hemF (Oxygen-dependent coproporphyrinogen-III oxidase) in Pseudomonas aeruginosa [P43898]

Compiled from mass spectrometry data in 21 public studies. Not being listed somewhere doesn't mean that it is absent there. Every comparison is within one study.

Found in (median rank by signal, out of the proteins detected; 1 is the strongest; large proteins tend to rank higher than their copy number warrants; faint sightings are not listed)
- pellicle biofilm [#200 of 1800 (1 study)]
- cultured cells (Pseudomonas aeruginosa with Pseudomonas phage WCHPA-P1) [#680 of 3400 (1 study)]
- cultured cells (Pseudomonas aeruginosa with Pseudomonas phage phiKZ) [#760 of 3000 (2 studies, 750 to 780)]
- cultured cells [#750 of 2800 (17 studies, middle half 560 to 1000)]
- intracellular in epithelial cells (Pseudomonas aeruginosa with Homo sapiens) [#1400 of 4200 (1 study)]

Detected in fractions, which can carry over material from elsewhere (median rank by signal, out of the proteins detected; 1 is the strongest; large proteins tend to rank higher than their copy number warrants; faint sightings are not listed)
- cultured cells, cell surface [#210 of 930 (1 study)]

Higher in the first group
- nutrient-replete growth vs 48 h nitrogen starvation — Pseudomonas aeruginosa UCBPP-PA14 cells in MOPS minimal medium — 2.4x (n=4)
- 3 h vs 1 h of growth — Pseudomonas aeruginosa PA14 liquid cultures — 1.6x (n=4)
- 6 h vs 1 h of growth — Pseudomonas aeruginosa PA14 liquid cultures — 1.7x (n=4)

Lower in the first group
- carbenicillin (4 h) vs untreated 4 h control — Pseudomonas aeruginosa clinical isolate LESB58 grown in cation-adjusted Mueller-Hinton broth — 2.2x (n=4)